TY2A-C (Transposon Ty2-C Gag polyprotein), Saccharomyces cerevisiae

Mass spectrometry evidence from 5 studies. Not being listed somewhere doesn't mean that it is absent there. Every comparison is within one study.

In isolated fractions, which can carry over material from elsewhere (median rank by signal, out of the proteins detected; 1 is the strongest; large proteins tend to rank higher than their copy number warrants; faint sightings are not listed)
- cultured cells, 24,000 g pellet	rank 510 of 3400 (1 study)
- cultured cells, 12,000 g pellet	rank 700 of 3600 (1 study)
- cultured cells, 78,000 g pellet	rank 700 of 2800 (1 study)

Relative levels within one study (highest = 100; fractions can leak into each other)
- fractions of cultured cells: 24,000 g pellet 100, 12,000 g pellet 83, 78,000 g pellet 56, 1,000 g pellet 36, down to cytosol 15

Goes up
- tunicamycin (4 h) vs untreated, in wild-type Saccharomyces cerevisiae cells grown in SCD medium: 3.5-fold (n=4)
- tunicamycin (2 h) vs untreated, in wild-type Saccharomyces cerevisiae cells grown in SCD medium: 3.2-fold (n=4)
- rpn4 deletion vs wild type, both untreated, in wild-type Saccharomyces cerevisiae cells grown in SCD medium: 2.2-fold (n=4)
- tunicamycin (4 h) vs untreated, in rpn4 deletion cells, in wild-type Saccharomyces cerevisiae cells grown in SCD medium: 1.8-fold (n=4)
- 8 mM DTT (2 h) vs untreated, in whole-cell homogenate of Saccharomyces cerevisiae (strain SSY122) cells grown in SCD medium: 8.1-fold (n=3)
- 2 ug/ml tunicamycin (3 h) vs untreated, in whole-cell homogenate of Saccharomyces cerevisiae (strain SSY122) cells grown in SCD medium: 3.2-fold (n=3)

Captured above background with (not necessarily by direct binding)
- His-Hsc82 pull-down vs untagged strain pull-down, in cobalt-affinity pull-downs from UV-irradiated Saccharomyces cerevisiae W303 cells: 3-fold (n=3)
- GFP-Atg11 pull-down vs GFP alone, in anti-GFP pull-downs from phosphate-starved Saccharomyces cerevisiae cells: quantified only in Atg11 with Pho81 (n=4)

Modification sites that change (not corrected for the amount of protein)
- S424 phosphorylation (P25383): starvation vs exponential growth, in Saccharomyces cerevisiae BY4741 cells: 4.4-fold lower (n=2)